== Tc00.1047053506337.70 – oxoglutarate dehydrogenase (succinyl-transferring), Trypanosoma cruzi [Q4DKY2] ==

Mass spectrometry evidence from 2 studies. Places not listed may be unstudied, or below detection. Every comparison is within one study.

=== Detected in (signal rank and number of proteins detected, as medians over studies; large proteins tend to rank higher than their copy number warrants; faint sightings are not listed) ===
  cultured cells	#660 of 1900 (1 study)
  epimastigotes	#1800 of 7500 (1 study)
  cultured cells	#1100 of 1900 (1 study)
  trypomastigotes	#1800 of 3400 (1 study)
  amastigotes	#2600 of 4700 (1 study)

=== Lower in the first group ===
  amastigote vs epimastigote stage, in Trypanosoma cruzi CL Brener parasites: 1.9× (n=8)